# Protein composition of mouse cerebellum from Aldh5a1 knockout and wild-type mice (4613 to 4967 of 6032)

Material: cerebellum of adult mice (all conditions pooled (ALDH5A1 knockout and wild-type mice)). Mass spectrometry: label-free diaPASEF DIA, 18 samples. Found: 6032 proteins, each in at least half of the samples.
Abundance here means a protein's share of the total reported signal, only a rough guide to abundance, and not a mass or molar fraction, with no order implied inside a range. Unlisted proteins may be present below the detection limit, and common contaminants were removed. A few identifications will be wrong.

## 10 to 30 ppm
2410002F23Rik (RIKEN cDNA 2410002F23 gene); A0A087WQH8; Aaas (Aladin); Aars2 (Alanine--tRNA ligase, mitochondrial); Aatk (Serine/threonine-protein kinase LMTK1); Abca1 (Phospholipid-transporting ATPase ABCA1); Abca2 (ATP-binding cassette sub-family A member 2); Abhd11 (sn-1-specific diacylglycerol lipase ABHD11); Abl2 (Tyrosine-protein kinase ABL2); Acan (Aggrecan core protein); Acap3 (Arf-GAP with coiled-coil, ANK repeat and PH domain-containing protein).
Acox3 (Peroxisomal acyl-coenzyme A oxidase 3); Adcy8 (Adenylate cyclase type 8); Adi1 (Acireductone dioxygenase); Adpgk (ADP-dependent glucokinase); Agps (Alkyldihydroxyacetonephosphate synthase, peroxisomal); Agtpbp1 (Cytosolic carboxypeptidase 1); Ahdc1 (Transcription factor Gibbin); Aldh3b1 (Aldehyde dehydrogenase family 3 member B1); Alg1 (Chitobiosyldiphosphodolichol beta-mannosyltransferase); Anapc5 (Anaphase-promoting complex subunit 5); Apbb1 (Amyloid beta precursor protein binding family B member 1).
Aplp1 (Amyloid beta precursor like protein 1); Apoc1 (Apolipoprotein C-I); Arap2 (Arf-GAP with Rho-GAP domain, ANK repeat and PH domain-containing protein 2); Arhgdib (Rho GDP-dissociation inhibitor 2); Arhgef17 (Rho guanine nucleotide exchange factor 17); Arhgef18 (Rho guanine nucleotide exchange factor 18); Arhgef26 (Rho guanine nucleotide exchange factor 26); Arhgef9 (Rho guanine nucleotide exchange factor 9); Arid1a (AT-rich interactive domain-containing protein 1A); Arid2 (AT-rich interactive domain-containing protein 2); Arih2 (E3 ubiquitin-protein ligase ARIH2).
Armc10 (Armadillo repeat-containing protein 10); Asic1 (Acid-sensing ion channel 1); Avl9 (Late secretory pathway protein AVL9 homolog); Baiap3 (BAI1-associated protein 3); Bptf (Bromodomain PHD finger transcription factor); Bsdc1 (BSD domain-containing protein 1); C1qa (Complement C1q subcomponent subunit A); Capn1 (Calpain-1 catalytic subunit); Carmil1 (F-actin-uncapping protein LRRC16A); Cbarp (Voltage-dependent calcium channel beta subunit-associated regulatory protein); Ccdc32 (Coiled-coil domain containing 32).
Ccdc50 (Coiled-coil domain-containing protein 50); Ccdc85c (Coiled-coil domain-containing protein 85C); Ccm2 (Cerebral cavernous malformations protein 2 homolog); Ccnyl1 (Cyclin-Y-like protein 1); Cdc73 (Parafibromin); Cdh6 (Cadherin-6); Cert1 (Ceramide transfer protein); Chga (Chromogranin-A); Chmp7 (Charged multivesicular body protein 7); Clcc1 (Chloride channel CLIC-like protein 1); Cnot7 (CCR4-NOT transcription complex subunit 7).
Cog1 (Conserved oligomeric Golgi complex subunit 1); Col18a1 (Collagen alpha-1(XVIII) chain); Commd6 (COMM domain-containing protein 6); Cox7a1 (Cytochrome c oxidase subunit 7A1, mitochondrial); Crocc (Rootletin); Csk (Tyrosine-protein kinase CSK); Ctc1 (CST complex subunit CTC1); Ctdspl2 (CTD small phosphatase-like protein 2); Cuedc2 (CUE domain-containing protein 2); Cyp20a1 (Cytochrome P450 20A1); Cyp27a1 (Sterol 26-hydroxylase, mitochondrial).
Dcp1a (mRNA-decapping enzyme 1A); Dcun1d1 (DCN1-like protein 1); Dcun1d3 (DCN1-like protein 3); Dgkd (Diacylglycerol kinase delta); Dgke (Diacylglycerol kinase epsilon); Dhps (Deoxyhypusine synthase); Dhx29 (ATP-dependent RNA helicase DHX29); Disp2 (Protein dispatched homolog 2); Dnajb12 (DnaJ homolog subfamily B member 12); Dnajc19 (Mitochondrial import inner membrane translocase subunit TIM14); Dock1 (Dedicator of cytokinesis protein 1).
Dock10 (Dedicator of cytokinesis protein 10); Dpf2 (Zinc finger protein ubi-d4); Dpp9 (Dipeptidyl peptidase 9); Dpy19l1 (Protein C-mannosyl-transferase DPY19L1); E9Q3T0; Ehbp1 (EH domain-binding protein 1); Elapor2 (Endosome/lysosome-associated apoptosis and autophagy regulator family member 2); Eml4 (Echinoderm microtubule-associated protein-like 4); Ercc4 (DNA repair endonuclease XPF); Ergic3 (Endoplasmic reticulum-Golgi intermediate compartment protein 3); Esam (Endothelial cell-selective adhesion molecule).
Exosc10 (Exosome complex component 10); Exosc5 (Exosome complex component RRP46); Exosc7 (Exosome complex exonuclease RRP42); Fam171a2 (Protein FAM171A2); Fam20b (Glycosaminoglycan xylosylkinase); Fam219a (2310028H24Rik protein); Fam91a1 (Protein FAM91A1); Fbxl18 (F-box and leucine-rich repeat protein 18); Fbxo7 (F-box only protein 7); Fkbp9 (Peptidyl-prolyl cis-trans isomerase FKBP9); Fmn2 (Formin-2).
Fmnl1 (Formin-like protein 1); Folh1 (Glutamate carboxypeptidase 2); Fsd1l (FSD1-like protein); Gab1 (GRB2-associated-binding protein 1); Gale (UDP-glucose 4-epimerase); Gan (Gigaxonin); Gapvd1 (GTPase-activating protein and VPS9 domain-containing protein 1); Gbf1 (Golgi-specific brefeldin A-resistance guanine nucleotide exchange factor 1); Gc (Vitamin D-binding protein); Gfra2 (GDNF family receptor alpha-2); Ggh (Gamma-glutamyl hydrolase).
Gjc3 (Gap junction gamma-3 protein); Glrx2 (Glutaredoxin-2, mitochondrial); Gna12 (Guanine nucleotide-binding protein subunit alpha-12); Golga3 (Golgin A3); Golgb1 (Golgin B1); Gpcpd1 (Glycerophosphocholine phosphodiesterase GPCPD1); Gpr162 (Probable G-protein coupled receptor 162); Gpr17 (Uracil nucleotide/cysteinyl leukotriene receptor); Gpx7 (Glutathione peroxidase 7); Gramd1b (Protein Aster-B); Grm5 (Metabotropic glutamate receptor 5).
Grm7 (Metabotropic glutamate receptor 7); Gtf3c3 (General transcription factor IIIC, polypeptide 3); Hdac3 (Histone deacetylase 3); Hddc2 (5'-deoxynucleotidase HDDC2); Hecw1 (E3 ubiquitin-protein ligase HECW1); Heph (Hephaestin); Herc4 (Probable E3 ubiquitin-protein ligase HERC4); Hgh1 (Protein HGH1 homolog); Homer2 (Homer protein homolog 2); Htra1 (Serine protease HTRA1); Hypk (Huntingtin-interacting protein K).
Ica1 (Islet cell autoantigen 1); Il18 (Interleukin-18); Ints8 (Integrator complex subunit 8); Ipo13 (Importin-13); Itch (E3 ubiquitin-protein ligase Itchy); Itga6 (Integrin alpha-6); Itih4 (Inter alpha-trypsin inhibitor, heavy chain 4); Jmy (Junction-mediating and regulatory protein); Kat7 (Histone acetyltransferase KAT7); Kbtbd2 (Kelch repeat and BTB domain-containing protein 2); Kctd5 (BTB/POZ domain-containing protein KCTD5).
Kdm3b (Lysine-specific demethylase 3B); Khnyn (Protein KHNYN); Kif3b (Kinesin-like protein KIF3B); Klhl9 (Kelch-like protein 9); Kng1 (Kininogen-1); Lama1 (Laminin subunit alpha-1); Lamtor2 (Ragulator complex protein LAMTOR2); Letmd1 (LETM1 domain-containing protein 1); Lmf2 (Lipase maturation factor 2); Lmtk2 (Serine/threonine-protein kinase LMTK2); Lpin2 (Phosphatidate phosphatase LPIN2).
Lpp (Lipoma-preferred partner homolog); Lrig1 (Leucine-rich repeats and immunoglobulin-like domains protein 1); Lrrc58 (Leucine-rich repeat-containing protein 58); Lrrfip2 (Leucine-rich repeat flightless-interacting protein 2); Luc7l3 (Luc7-like protein 3); Lyn (Tyrosine-protein kinase Lyn); Lyrm7 (Complex III assembly factor LYRM7); Maea (E3 ubiquitin-protein transferase MAEA); Man2b1 (Lysosomal alpha-mannosidase); Map3k5 (Mitogen-activated protein kinase kinase kinase 5); Max (Protein max).
Mctp1 (Multiple C2 and transmembrane domain-containing protein 1); Med9 (Mediator of RNA polymerase II transcription subunit 9); Mfn1 (Mitofusin-1); Miga1 (Mitoguardin 1); Mink1 (Misshapen-like kinase 1); Mios (GATOR2 complex protein MIOS); Mipep (Mitochondrial intermediate peptidase); Mmaa (Methylmalonic aciduria type A homolog, mitochondrial); Mms19 (MMS19 nucleotide excision repair protein homolog); Mrfap1 (MORF4 family-associated protein 1); Mrgbp (MRG/MORF4L-binding protein).
Mrpl32 (Large ribosomal subunit protein bL32m); Mrpl34 (Large ribosomal subunit protein bL34m); Mrpl48 (Large ribosomal subunit protein mL48); Mrps18b (Small ribosomal subunit protein mS40); Mrps21 (Small ribosomal subunit protein bS21m); Mrps24 (Small ribosomal subunit protein uS3m); Mrps27 (Small ribosomal subunit protein mS27); Msh6 (DNA mismatch repair protein Msh6); Mtif2 (Translation initiation factor IF-2, mitochondrial); Mtmr1 (Phosphatidylinositol-3-phosphate phosphatase MTMR1); Mtnd5 (NADH-ubiquinone oxidoreductase chain 5).
Mtrf1l (Peptide chain release factor 1-like, mitochondrial); Mtus2 (Microtubule-associated tumor suppressor candidate 2 homolog); Mycbp2 (E3 ubiquitin-protein ligase MYCBP2); Ncbp2as2 (Ncbp2 antisense 2 (head to head)); Nck2 (Cytoplasmic protein NCK2); Ndfip1 (NEDD4 family-interacting protein 1); Ndufaf4 (NADH dehydrogenase [ubiquinone] 1 alpha subcomplex assembly factor 4); Nemf (Ribosome quality control complex subunit NEMF); Nes (Nestin); Nhp2 (H/ACA ribonucleoprotein complex subunit 2); Nhsl1 (NHS like 1).
Nlgn4l (Neuroligin 4-like); Nlrx1 (NLR family member X1); Nmnat1 (Nicotinamide/nicotinic acid mononucleotide adenylyltransferase 1); Nos1ap (Carboxyl-terminal PDZ ligand of neuronal nitric oxide synthase protein); Nrip2 (Nuclear receptor-interacting protein 2); Nsun2 (RNA cytosine C(5)-methyltransferase NSUN2); Ntan1 (Protein N-terminal asparagine amidohydrolase); Ntng2 (Netrin-G2); Nubpl (Iron-sulfur cluster transfer protein NUBPL); Orai2 (Protein orai-2); Osbpl2 (Oxysterol-binding protein-related protein 2).
Osbpl9 (Oxysterol-binding protein-related protein 9); Otud4 (OTU domain-containing protein 4); Otulin (Ubiquitin thioesterase otulin); P4ha1 (Prolyl 4-hydroxylase subunit alpha-1); Papola (Poly(A) polymerase alpha); Parva (Alpha-parvin); Pbxip1 (Pre-B-cell leukemia transcription factor-interacting protein 1); Peg3 (Paternally-expressed gene 3 protein); Phaf1 (Phagosome assembly factor 1); Phldb1 (Pleckstrin homology-like domain family B member 1); Pick1 (PRKCA-binding protein).
Pik3r2 (Phosphatidylinositol 3-kinase regulatory subunit beta); Pikfyve (1-phosphatidylinositol 3-phosphate 5-kinase); Pip5k1a (Phosphatidylinositol 4-phosphate 5-kinase type-1 alpha); Pld2 (Phospholipase D2); Plekha6 (Pleckstrin homology domain-containing family A member 6); Plpp6 (Polyisoprenoid diphosphate/phosphate phosphohydrolase PLPP6); Pnpla6 (Patatin-like phospholipase domain-containing protein 6); Pold1 (DNA polymerase delta catalytic subunit); Polr2a (DNA-directed RNA polymerase II subunit RPB1); Polr2i (DNA-directed RNA polymerase II subunit RPB9); Ppp1r3d (Protein phosphatase 1 regulatory subunit).
Ppp4r2 (Serine/threonine-protein phosphatase 4 regulatory subunit 2); Prcc (Papillary Renal Cell carcinoma (Translocation-associated)); Prkaa2 (5'-AMP-activated protein kinase catalytic subunit alpha-2); Prkag1 (5'-AMP-activated protein kinase subunit gamma-1); Prp4k (Serine/threonine-protein kinase PRP4 homolog); Prpf38a (Pre-mRNA-splicing factor 38A); Prpf6 (Pre-mRNA-processing factor 6); Psmd10 (26S proteasome non-ATPase regulatory subunit 10); Ptgr1 (Prostaglandin reductase 1); Ptpdc1 (Protein tyrosine phosphatase domain-containing protein 1); Ptprt (Receptor-type tyrosine-protein phosphatase T).
Pygl (Glycogen phosphorylase, liver form); Rab11fip2 (Rab11 family-interacting protein 2); Rab8a (Ras-related protein Rab-8A); Rabgap1l (Rab GTPase-activating protein 1-like); Radil (Ras-associating and dilute domain-containing protein); Ranbp9 (Ran-binding protein 9); Rasa1 (Ras GTPase-activating protein 1); Rasip1 (Ras-interacting protein 1); Rbfox1 (RNA binding protein fox-1 homolog 1); Rbm26 (RNA-binding protein 26); Rdh13 (Retinol dehydrogenase 13).
Rem2 (GTP-binding protein REM 2); Rmdn2 (Regulator of microtubule dynamics protein 2); Rnf11 (RING finger protein 11); Rnf123 (E3 ubiquitin-protein ligase RNF123); Rnf170 (E3 ubiquitin-protein ligase RNF170); Rpa3 (Replication protein A 14 kDa subunit); Rpe (Ribulose-phosphate 3-epimerase); Sart1 (U4/U6.U5 tri-snRNP-associated protein 1); Sdhaf2 (Succinate dehydrogenase assembly factor 2, mitochondrial); Sema4b (Semaphorin-4B); Sema4d (Semaphorin-4D).
Sema4g (Semaphorin-4G); Serpina3k (Serine (or cysteine) peptidase inhibitor, clade A, member 3K); Serpine2 (Glia-derived nexin); Serpinf2 (Alpha-2-antiplasmin); Serpini1 (Neuroserpin); Sfr1 (Swi5-dependent recombination DNA repair protein 1 homolog); Shd (SH2 domain-containing adapter protein D); Sin3b (Paired amphipathic helix protein Sin3b); Slc25a15 (Mitochondrial ornithine transporter 1); Slc25a29 (Mitochondrial basic amino acids transporter); Slc25a40 (Mitochondrial glutathione transporter SLC25A40).
Slc26a6 (Solute carrier family 26 member 6); Slc41a3 (Solute carrier family 41 member 3); Slc4a7 (Anion exchange protein); Slc7a14 (Solute carrier family 7 member 14); Slc8a3 (Sodium/calcium exchanger 3); Smchd1 (Structural maintenance of chromosomes flexible hinge domain-containing protein 1); Smpd1 (Sphingomyelin phosphodiesterase); Snx7 (Sorting nexin 7); Sos1 (Son of sevenless homolog 1); Spart (Spartin); Spen (Msx2-interacting protein).
Spon1 (Spondin-1); Spryd4 (SPRY domain-containing protein 4); Spta1 (Spectrin alpha chain, erythrocytic 1); Srpra (Signal recognition particle receptor subunit alpha); Stk38l (Serine/threonine-protein kinase 38-like); Stox2 (Storkhead-box protein 2); Stum (Protein stum homolog); Sun1 (SUN domain-containing protein 1); Svop (Synaptic vesicle 2-related protein); Swap70 (Switch-associated protein 70); Syt11 (Synaptotagmin-11).
Syvn1 (E3 ubiquitin-protein ligase synoviolin); Tac1 (Protachykinin-1); Taf15 (TAF15 RNA polymerase II, TATA box binding protein (TBP)-associated factor); Tagln (Transgelin); Tbl2 (Transducin beta-like protein 2); Tecpr2 (Tectonin beta-propeller repeat containing 2); Tenm1 (Teneurin-1); Tenm2 (Teneurin-2); Th (Tyrosine 3-monooxygenase); Thoc5 (THO complex subunit 5 homolog); Thsd7a (Thrombospondin type-1 domain-containing protein 7A).
Thumpd3 (tRNA (guanine(6)-N(2))-methyltransferase THUMP3); Tle1 (Transducin-like enhancer protein 1); Tlk2 (non-specific serine/threonine protein kinase); Tm9sf1 (Transmembrane 9 superfamily member 1); Tmcc2 (Transmembrane and coiled-coil domains protein 2); Tmem143 (Transmembrane protein 143); Tmem175 (Endosomal/lysosomal proton channel TMEM175); Tmem186 (Transmembrane protein 186); Tmem214 (Transmembrane protein 214); Tmem229a (Transmembrane protein 229A); Tmem38a (Trimeric intracellular cation channel type A).
Tmem63c (Osmosensitive cation channel TMEM63C); Tmem70 (Transmembrane protein 70, mitochondrial); Tmem87a (Transmembrane protein 87A); Tmem9 (Proton-transporting V-type ATPase complex assembly regulator TMEM9); Tpp1 (Tripeptidyl-peptidase 1); Trpc3 (Short transient receptor potential channel 3); Ttc5 (Tetratricopeptide repeat protein 5); Ttc9c (Tetratricopeptide repeat protein 9C); Txndc15 (Thioredoxin domain-containing protein 15); Ubp1 (Upstream-binding protein 1); Ubr1 (E3 ubiquitin-protein ligase UBR1).
Ubr3 (E3 ubiquitin-protein ligase UBR3); Ubxn4 (UBX domain-containing protein 4); Uprt (Uracil phosphoribosyltransferase homolog); Usp32 (Ubiquitin carboxyl-terminal hydrolase 32); Usp6nl (USP6 N-terminal-like protein); Utrn (Utrophin); Vps33b (Vacuolar protein sorting-associated protein 33B); Vps50 (Syndetin); Vps9d1 (VPS9 domain-containing protein 1); Vrk1 (Serine/threonine-protein kinase VRK1); Wdr6 (tRNA (34-2'-O)-methyltransferase regulator WDR6).
Wdr81 (WD repeat-containing protein 81); Wipi1 (WD repeat domain phosphoinositide-interacting protein 1); Xiap (E3 ubiquitin-protein ligase XIAP); Xxylt1 (Xyloside xylosyltransferase 1); Yeats4 (YEATS domain-containing protein 4); Yes1 (Tyrosine-protein kinase Yes); Zbtb20 (Zinc finger and BTB domain-containing protein 20); Zfpl1 (Zinc finger protein-like 1); Zhx3 (Zinc fingers and homeoboxes protein 3); Zmynd11 (Zinc finger, MYND domain containing 11); Znfx1 (NFX1-type zinc finger-containing protein 1).
Zrsr2/Zrsr2-ps1 (U2 small nuclear ribonucleoprotein auxiliary factor 35 kDa subunit-related protein 2); Zw10 (Centromere/kinetochore protein zw10 homolog); Zwint (Outer kinetochore KNL1 complex subunit ZWINT).